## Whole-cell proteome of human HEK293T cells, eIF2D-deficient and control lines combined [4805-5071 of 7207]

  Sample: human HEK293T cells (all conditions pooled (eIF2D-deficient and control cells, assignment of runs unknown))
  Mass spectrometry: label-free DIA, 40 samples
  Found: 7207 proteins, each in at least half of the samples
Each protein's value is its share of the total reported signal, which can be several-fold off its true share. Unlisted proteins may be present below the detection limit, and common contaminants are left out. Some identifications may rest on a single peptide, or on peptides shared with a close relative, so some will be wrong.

gene	protein_id	protein_name	amount (ppm)	seen_in
ZYG11B	Q9C0D3	Protein zyg-11 homolog B	14	40/40
C1GALT1C1	Q96EU7	C1GALT1-specific chaperone 1	14	40/40
BMP2K	Q9NSY1	BMP-2-inducible protein kinase	14	40/40
FEZ2	Q9UHY8	Fasciculation and elongation protein zeta-2	14	40/40
LRP1	Q07954	Prolow-density lipoprotein receptor-related protein 1	14	39/40
PRKCQ/PRKCD	Q04759	Protein kinase C theta type	14	40/40
MSRB2	Q9Y3D2	Methionine-R-sulfoxide reductase B2, mitochondrial	14	40/40
NCAPH2	Q6IBW4	Condensin-2 complex subunit H2	14	40/40
JAK1	P23458	Tyrosine-protein kinase JAK1	14	39/40
TSC1	Q92574	Hamartin	14	40/40
PHKA1	P46020	Phosphorylase b kinase regulatory subunit alpha, skeletal muscle isoform	14	40/40
KNL1	Q8NG31	Outer kinetochore KNL1 complex subunit KNL1	14	40/40
RAB5IF	Q9BUV8	GEL complex subunit OPTI	14	40/40
FITM2	Q8N6M3	Acyl-coenzyme A diphosphatase FITM2	14	39/40
STK38L	Q9Y2H1	Serine/threonine-protein kinase 38-like	14	40/40
KYAT1	Q16773	Kynurenine--oxoglutarate transaminase 1	14	39/40
POLR1F	Q3B726	DNA-directed RNA polymerase I subunit RPA43	14	40/40
CCDC85C	A6NKD9	Coiled-coil domain-containing protein 85C	14	40/40
PARS2	Q7L3T8	Probable proline--tRNA ligase, mitochondrial	14	40/40
DAPK3	O43293	Death-associated protein kinase 3	14	40/40
CIAO2A	Q9H5X1	Cytosolic iron-sulfur assembly component 2A	14	40/40
METTL15	A6NJ78	12S rRNA N(4)-cytidine methyltransferase METTL15	14	40/40
ZDHHC5	Q9C0B5	Palmitoyltransferase ZDHHC5	14	40/40
HECTD3	Q5T447	E3 ubiquitin-protein ligase HECTD3	14	40/40
GTF2H2/GTF2H2C	Q13888	General transcription factor IIH subunit 2	14	40/40
EXOC6	Q8TAG9	Exocyst complex component 6	14	40/40
ATF7IP	Q6VMQ6	Activating transcription factor 7-interacting protein 1	14	40/40
DCUN1D1	Q96GG9	DCN1-like protein 1	14	40/40
CYB5R4	Q7L1T6	Cytochrome b5 reductase 4	14	40/40
RB1CC1	Q8TDY2	RB1-inducible coiled-coil protein 1	14	40/40
VRK2	Q86Y07	Serine/threonine-protein kinase VRK2	14	40/40
TAF5	Q15542	Transcription initiation factor TFIID subunit 5	14	40/40
ALG3	Q92685	Dol-P-Man:Man(5)GlcNAc(2)-PP-Dol alpha-1,3-mannosyltransferase	14	40/40
GFER	P55789	FAD-linked sulfhydryl oxidase ALR	14	40/40
INPP5A	Q14642	Inositol polyphosphate-5-phosphatase A	14	40/40
CCNB2	O95067	G2/mitotic-specific cyclin-B2	14	40/40
KDM5C	P41229	Lysine-specific demethylase 5C	13	40/40
FAM32A	Q9Y421	Protein FAM32A	13	40/40
ORC1	Q13415	Origin recognition complex subunit 1	13	40/40
PIAS4	Q8N2W9	E3 SUMO-protein ligase PIAS4	13	40/40
RXRB	P28702	Retinoic acid receptor RXR-beta	13	40/40
FAM234B	A2RU67	Protein FAM234B	13	40/40
DYRK1A	Q13627	Dual specificity tyrosine-phosphorylation-regulated kinase 1A	13	40/40
RMI2	Q96E14	RecQ-mediated genome instability protein 2	13	40/40
RPP25	Q9BUL9	Ribonuclease P protein subunit p25	13	40/40
ERI3	O43414	ERI1 exoribonuclease 3	13	40/40
SNX7	Q9UNH6	Sorting nexin-7	13	40/40
RREB1	Q92766	Ras-responsive element-binding protein 1	13	40/40
PRDM10	Q9NQV6	PR domain zinc finger protein 10	13	40/40
DERA	Q9Y315	Deoxyribose-phosphate aldolase	13	40/40
BUD13	Q9BRD0	BUD13 homolog	13	40/40
NME4	O00746	Nucleoside diphosphate kinase, mitochondrial	13	40/40
MTG1	Q9BT17	Mitochondrial ribosome-associated GTPase 1	13	38/40
PPFIA2/PPFIA1	O75334	Liprin-alpha-2	13	40/40
LPGAT1	Q92604	Acyl-CoA:lysophosphatidylglycerol acyltransferase 1	13	40/40
CBX4	O00257	E3 SUMO-protein ligase CBX4	13	40/40
ISCA1	Q9BUE6	Iron-sulfur cluster assembly 1 homolog, mitochondrial	13	40/40
ALKBH1	Q13686	Nucleic acid dioxygenase ALKBH1	13	40/40
TTC28	Q96AY4	Tetratricopeptide repeat protein 28	13	40/40
C17orf75	Q9HAS0	Protein Njmu-R1	13	40/40
PTPN13	Q12923	Tyrosine-protein phosphatase non-receptor type 13	13	40/40
EOGT	Q5NDL2	EGF domain-specific O-linked N-acetylglucosamine transferase	13	40/40
RPS6KA1	Q15418	Ribosomal protein S6 kinase alpha-1	13	40/40
ANKZF1	Q9H8Y5	tRNA endonuclease ANKZF1	13	40/40
ABCC5	O15440	ATP-binding cassette sub-family C member 5	13	40/40
HOMER1	Q86YM7	Homer protein homolog 1	13	40/40
SYNRG	Q9UMZ2	Synergin gamma	13	40/40
CRYBG3	Q68DQ2	Very large A-kinase anchor protein	13	40/40
POLR2D	O15514	DNA-directed RNA polymerase II subunit RPB4	13	40/40
LIPT2	A6NK58	Octanoyl-[acyl-carrier-protein]:protein N-octanoyltransferase LIPT2, mitochondrial	13	40/40
B3GLCT	Q6Y288	Beta-1,3-glucosyltransferase	13	40/40
COX10	Q12887	Protoheme IX farnesyltransferase, mitochondrial	13	40/40
FOXO3	O43524	Forkhead box protein O3	13	40/40
NFYA	P23511	Nuclear transcription factor Y subunit alpha	13	40/40
MRPL33	O75394	Large ribosomal subunit protein bL33m	13	40/40
PCSK6	P29122	Proprotein convertase subtilisin/kexin type 6	13	40/40
TTC13	Q8NBP0	Tetratricopeptide repeat protein 13	13	40/40
KIF1C/KIF1B/KIF1A	O43896	Kinesin-like protein KIF1C	13	40/40
EPN2	O95208	Epsin-2	13	40/40
MAP1A	P78559	Microtubule-associated protein 1A	13	40/40
NSMCE3	Q96MG7	Non-structural maintenance of chromosomes element 3 homolog	13	40/40
LCMT2	O60294	tRNA wybutosine-synthesizing protein 4	13	40/40
ZCCHC17	Q9NP64	Zinc finger CCHC domain-containing protein 17	13	40/40
FBXL19	Q6PCT2	F-box/LRR-repeat protein 19	13	40/40
PRKAR2B	P31323	cAMP-dependent protein kinase type II-beta regulatory subunit	13	40/40
TECTA	O75443	Alpha-tectorin	13	37/40
ANXA3	P12429	Annexin A3	13	40/40
TAOK3	Q9H2K8	Serine/threonine-protein kinase TAO3	13	40/40
INTS8	Q75QN2	Integrator complex subunit 8	13	40/40
KIFAP3	Q92845	Kinesin-associated protein 3	13	40/40
CALCOCO1	Q9P1Z2	Calcium-binding and coiled-coil domain-containing protein 1	13	40/40
POLR2M	Q6EEV4	DNA-directed RNA polymerase II subunit GRINL1A, isoforms 4/5	13	40/40
PHPT1	Q9NRX4	14 kDa phosphohistidine phosphatase	13	40/40
KCTD10	Q9H3F6	BTB/POZ domain-containing adapter for CUL3-mediated RhoA degradation protein 3	13	40/40
FAM177A1	Q8N128	Protein FAM177A1	13	40/40
CEP290	O15078	Centrosomal protein of 290 kDa	13	40/40
PACC1	Q9H813	Proton-activated chloride channel	13	39/40
CHD2	O14647	Chromodomain-helicase-DNA-binding protein 2	13	40/40
KLHL18	O94889	Kelch-like protein 18	13	37/40
ITGB3BP	Q13352	Centromere protein R	13	40/40
KLHDC10	Q6PID8	Kelch domain-containing protein 10	13	36/40
SLC9A6	Q92581	Sodium/hydrogen exchanger 6	13	40/40
IKBKB	O14920	Inhibitor of nuclear factor kappa-B kinase subunit beta	13	40/40
FBXO11	Q86XK2	F-box only protein 11	13	40/40
TFAP4	Q01664	Transcription factor AP-4	13	40/40
RPL21	P46778	Large ribosomal subunit protein eL21	13	40/40
SLITRK5	O94991	SLIT and NTRK-like protein 5	13	40/40
HIF1AN	Q9NWT6	Hypoxia-inducible factor 1-alpha inhibitor	13	40/40
SMAD4	Q13485	Mothers against decapentaplegic homolog 4	13	40/40
RAPGEF6	Q8TEU7	Rap guanine nucleotide exchange factor 6	13	40/40
PWWP2A	Q96N64	PWWP domain-containing protein 2A	13	40/40
SPATS2	Q86XZ4	Spermatogenesis-associated serine-rich protein 2	13	40/40
HMGCL	P35914	Hydroxymethylglutaryl-CoA lyase, mitochondrial	13	40/40
TBC1D10B	Q4KMP7	TBC1 domain family member 10B	13	40/40
ATF2	P15336	Cyclic AMP-dependent transcription factor ATF-2	13	40/40
PDLIM3	Q53GG5	PDZ and LIM domain protein 3	13	40/40
PLA2G15	Q8NCC3	Lysosomal phospholipase A and acyltransferase	13	40/40
SLC20A1	Q8WUM9	Sodium-dependent phosphate transporter 1	13	40/40
MTHFR	P42898	Methylenetetrahydrofolate reductase (NADPH)	13	40/40
CCDC8	Q9H0W5	Coiled-coil domain-containing protein 8	13	40/40
TM7SF2	O76062	Delta(14)-sterol reductase TM7SF2	13	40/40
TDP1	Q9NUW8	Tyrosyl-DNA phosphodiesterase 1	13	40/40
METTL17	Q9H7H0	Ribosome assembly protein METTL17, mitochondrial	13	40/40
MARCHF6	O60337	E3 ubiquitin-protein ligase MARCHF6	13	40/40
BCORL1	Q5H9F3	BCL-6 corepressor-like protein 1	13	40/40
RAPH1	Q70E73	Ras-associated and pleckstrin homology domains-containing protein 1	13	40/40
IGSF8	Q969P0	Immunoglobulin superfamily member 8	13	40/40
APAF1	O14727	Apoptotic protease-activating factor 1	13	40/40
TSSC4	Q9Y5U2	U5 small nuclear ribonucleoprotein TSSC4	13	40/40
CENPE	Q02224	Centromere-associated protein E	13	40/40
SLC25A20	O43772	Mitochondrial carnitine/acylcarnitine carrier protein	13	40/40
MACO1	Q8N5G2	Macoilin	13	40/40
TBC1D5	Q92609	TBC1 domain family member 5	13	40/40
ADAT3	Q96EY9	Probable inactive tRNA-specific adenosine deaminase-like protein 3	13	40/40
TBC1D24	Q9ULP9	TBC1 domain family member 24	13	40/40
DDX59	Q5T1V6	Probable ATP-dependent RNA helicase DDX59	13	40/40
RNF7	Q9UBF6	RING-box protein 2	13	40/40
PYM1	Q9BRP8	Partner of Y14 and mago	13	40/40
GET1	O00258	Guided entry of tail-anchored proteins factor 1	13	40/40
PAPSS2	O95340	Bifunctional 3'-phosphoadenosine 5'-phosphosulfate synthase 2	13	40/40
DSN1	Q9H410	Kinetochore-associated protein DSN1 homolog	13	40/40
PIGO	Q8TEQ8	GPI ethanolamine phosphate transferase 3, catalytic subunit	13	40/40
YBEY	P58557	Endoribonuclease YbeY	13	40/40
KLHDC2	Q9Y2U9	Kelch domain-containing protein 2	13	40/40
ACOT8	O14734	Acyl-coenzyme A thioesterase 8	13	40/40
BECN1	Q14457	Beclin-1	13	40/40
TUSC2	O75896	Tumor suppressor candidate 2	12	39/40
FBXO9	Q9UK97	F-box only protein 9	12	40/40
NFKBIB	Q15653	NF-kappa-B inhibitor beta	12	40/40
DMXL2	Q8TDJ6	DmX-like protein 2	12	40/40
KIAA0930	Q6ICG6	Uncharacterized protein KIAA0930	12	40/40
C3orf38	Q5JPI3	Uncharacterized protein C3orf38	12	40/40
TLCD4	Q96MV1	TLC domain-containing protein 4	12	39/40
MAP3K20	Q9NYL2	Mitogen-activated protein kinase kinase kinase 20	12	40/40
MCL1	Q07820	Induced myeloid leukemia cell differentiation protein Mcl-1	12	37/40
CAMSAP2	Q08AD1	Calmodulin-regulated spectrin-associated protein 2	12	40/40
CLYBL	Q8N0X4	Citramalyl-CoA lyase, mitochondrial	12	40/40
DCTN6	O00399	Dynactin subunit 6	12	40/40
MED17	Q9NVC6	Mediator of RNA polymerase II transcription subunit 17	12	40/40
SRGAP2	O75044	SLIT-ROBO Rho GTPase-activating protein 2	12	40/40
ZBED1	O96006	E3 SUMO-protein ligase ZBED1	12	40/40
MRM1	Q6IN84	rRNA methyltransferase 1, mitochondrial	12	40/40
SSBP2	P81877	Single-stranded DNA-binding protein 2	12	24/40
RRN3	Q9NYV6	RNA polymerase I-specific transcription initiation factor RRN3	12	40/40
ZCCHC4	Q9H5U6	rRNA N(6)-adenosine-methyltransferase ZCCHC4	12	39/40
FKRP	Q9H9S5	Ribitol 5-phosphate transferase FKRP	12	40/40
CYBA	P13498	Cytochrome b-245 light chain	12	35/40
OFD1	O75665	Centriole and centriolar satellite protein OFD1	12	40/40
LRATD2	Q96KN1	Protein LRATD2	12	37/40
STBD1	O95210	Starch-binding domain-containing protein 1	12	35/40
SH3BGRL3	Q9H299	SH3 domain-binding glutamic acid-rich-like protein 3	12	40/40
UBN2	Q6ZU65	Ubinuclein-2	12	40/40
RAP2B	P61225	Ras-related protein Rap-2b	12	40/40
DUS2	Q9NX74	tRNA-dihydrouridine(20) synthase [NAD(P)+]-like	12	40/40
SRC	P12931	Proto-oncogene tyrosine-protein kinase Src	12	40/40
PSTPIP2	Q9H939	Proline-serine-threonine phosphatase-interacting protein 2	12	38/40
CROT	Q9UKG9	Peroxisomal carnitine O-octanoyltransferase	12	40/40
GLIPR2	Q9H4G4	Golgi-associated plant pathogenesis-related protein 1	12	40/40
BRWD1	Q9NSI6	Bromodomain and WD repeat-containing protein 1	12	40/40
CPNE2	Q96FN4	Copine-2	12	40/40
SACS	Q9NZJ4	Sacsin	12	40/40
CANT1	Q8WVQ1	Soluble calcium-activated nucleotidase 1	12	40/40
RPE	Q96AT9	Ribulose-phosphate 3-epimerase	12	40/40
VMA22	Q96NT0	Vacuolar ATPase assembly protein VMA22	12	40/40
TAF6L	Q9Y6J9	TAF6-like RNA polymerase II p300/CBP-associated factor-associated factor 65 kDa subunit 6L	12	40/40
TRIO	O75962	Triple functional domain protein	12	40/40
BID	P55957	BH3-interacting domain death agonist	12	40/40
HAUS7	Q99871	HAUS augmin-like complex subunit 7	12	40/40
SLC11A2	P49281	Natural resistance-associated macrophage protein 2	12	40/40
GPATCH1	Q9BRR8	G patch domain-containing protein 1	12	40/40
PARVA	Q9NVD7	Alpha-parvin	12	40/40
PFKFB3	Q16875	6-phosphofructo-2-kinase/fructose-2,6-bisphosphatase 3	12	40/40
CCDC18	Q5T9S5	Coiled-coil domain-containing protein 18	12	38/40
SMPDL3B	Q92485	Acid sphingomyelinase-like phosphodiesterase 3b	12	40/40
MPDZ	O75970	Multiple PDZ domain protein	12	40/40
GCC1	Q96CN9	GRIP and coiled-coil domain-containing protein 1	12	40/40
RPAP1	Q9BWH6	RNA polymerase II-associated protein 1	12	40/40
BARD1	Q99728	BRCA1-associated RING domain protein 1	12	40/40
USP38	Q8NB14	Ubiquitin carboxyl-terminal hydrolase 38	12	40/40
TRAFD1	O14545	TRAF-type zinc finger domain-containing protein 1	12	40/40
NCOA1	Q15788	Nuclear receptor coactivator 1	12	39/40
ABAT	P80404	4-aminobutyrate aminotransferase, mitochondrial	12	40/40
CABLES1	Q8TDN4	CDK5 and ABL1 enzyme substrate 1	12	40/40
PINX1	Q96BK5	PIN2/TERF1-interacting telomerase inhibitor 1	12	40/40
DIP2A	Q14689	Disco-interacting protein 2 homolog A	12	40/40
SIRT6	Q8N6T7	NAD-dependent protein deacylase sirtuin-6	12	40/40
NR2F6	P10588	Nuclear receptor subfamily 2 group F member 6	12	40/40
NFXL1	Q6ZNB6	NF-X1-type zinc finger protein NFXL1	12	40/40
TCEANC2	Q96MN5	Transcription elongation factor A N-terminal and central domain-containing protein 2	12	40/40
WDR45B	Q5MNZ6	WD repeat domain phosphoinositide-interacting protein 3	12	40/40
RAB3A	P20336	Ras-related protein Rab-3A	12	40/40
FAM118B	Q9BPY3	Protein FAM118B	12	40/40
MZT1	Q08AG7	Mitotic-spindle organizing protein 1	12	40/40
LRRC14	Q15048	Leucine-rich repeat-containing protein 14	12	40/40
NFATC2IP	Q8NCF5	NFATC2-interacting protein	12	40/40
PEX1	O43933	Peroxisomal ATPase PEX1	12	40/40
PDE4DIP	Q5VU43	Myomegalin	12	40/40
MTMR14	Q8NCE2	Phosphatidylinositol-3,5-bisphosphate 3-phosphatase MTMR14	12	40/40
COA1	Q9GZY4	Cytochrome c oxidase assembly factor 1 homolog	12	38/40
TDRD5	Q8NAT2	Tudor domain-containing protein 5	12	40/40
SKA3	Q8IX90	Spindle and kinetochore-associated protein 3	12	40/40
PGS1	Q32NB8	CDP-diacylglycerol--glycerol-3-phosphate 3-phosphatidyltransferase, mitochondrial	12	40/40
EXOC6B	Q9Y2D4	Exocyst complex component 6B	12	40/40
PLEKHA5	Q9HAU0	Pleckstrin homology domain-containing family A member 5	12	40/40
TCEAL1	Q15170	Transcription elongation factor A protein-like 1	12	37/40
NTMT1	Q9BV86	N-terminal Xaa-Pro-Lys N-methyltransferase 1	12	40/40
RAB6D/RAB6C	Q53S08	Ras-related protein Rab-6D	12	39/40
GLB1L2	Q8IW92	Beta-galactosidase-1-like protein 2	12	40/40
TBC1D17	Q9HA65	TBC1 domain family member 17	12	40/40
DIPK2A	Q8NDZ4	Divergent protein kinase domain 2A	12	40/40
ATL3	Q6DD88	Atlastin-3	12	40/40
SMG1	Q96Q15	Serine/threonine-protein kinase SMG1	12	40/40
WFS1	O76024	Wolframin	12	40/40
CTSH	P09668	Pro-cathepsin H	12	40/40
BUB1B	O60566	Mitotic checkpoint serine/threonine-protein kinase BUB1 beta	12	40/40
ERAP1	Q9NZ08	Endoplasmic reticulum aminopeptidase 1	12	40/40
DNAJB14	Q8TBM8	DnaJ homolog subfamily B member 14	12	39/40
RAB34	Q9BZG1	Ras-related protein Rab-34	12	40/40
GATA6	Q92908	Transcription factor GATA-6	12	38/40
RTN4IP1	Q8WWV3	NAD(P)H oxidoreductase RTN4IP1, mitochondrial	12	40/40
USP34	Q70CQ2	Ubiquitin carboxyl-terminal hydrolase 34	12	40/40
ZFYVE19	Q96K21	Abscission/NoCut checkpoint regulator	12	33/40
FLCN	Q8NFG4	Folliculin	12	40/40
ITGAV	P06756	Integrin alpha-V	12	40/40
USP20	Q9Y2K6	Ubiquitin carboxyl-terminal hydrolase 20	12	20/40
CBLB	Q13191	E3 ubiquitin-protein ligase CBL-B	12	28/40
KATNA1	O75449	Katanin p60 ATPase-containing subunit A1	12	40/40
LMF2	Q9BU23	Lipase maturation factor 2	12	40/40
GOLGA7	Q7Z5G4	Golgin subfamily A member 7	12	40/40
MRNIP	Q6NTE8	MRN complex-interacting protein	12	40/40
FYCO1	Q9BQS8	FYVE and coiled-coil domain-containing protein 1	12	40/40
LRCH2	Q5VUJ6	Leucine-rich repeat and calponin homology domain-containing protein 2	12	40/40
SPC24	Q8NBT2	Kinetochore protein Spc24	12	37/40
KTI12	Q96EK9	Protein KTI12 homolog	12	40/40
VPS37A	Q8NEZ2	Vacuolar protein sorting-associated protein 37A	12	40/40
FARS2	O95363	Phenylalanine--tRNA ligase, mitochondrial	12	40/40
SMIM15	Q7Z3B0	Small integral membrane protein 15	12	27/40
TASOR2	Q5VWN6	Protein TASOR 2	12	40/40
HEMK2	Q9Y5N5	Methyltransferase HEMK2	12	40/40
CHCHD10	Q8WYQ3	Coiled-coil-helix-coiled-coil-helix domain-containing protein 10, mitochondrial	12	28/40
ZFC3H1	O60293	Zinc finger C3H1 domain-containing protein	12	40/40
GFPT2	O94808	Glutamine--fructose-6-phosphate aminotransferase [isomerizing] 2	11	40/40
AIF1L	Q9BQI0	Allograft inflammatory factor 1-like	11	40/40
FBXO30	Q8TB52	F-box only protein 30	11	40/40
KIAA1671	Q9BY89	Uncharacterized protein KIAA1671	11	40/40
POGLUT2	Q6UW63	Protein O-glucosyltransferase 2	11	40/40
PHF20L1	A8MW92	PHD finger protein 20-like protein 1	11	40/40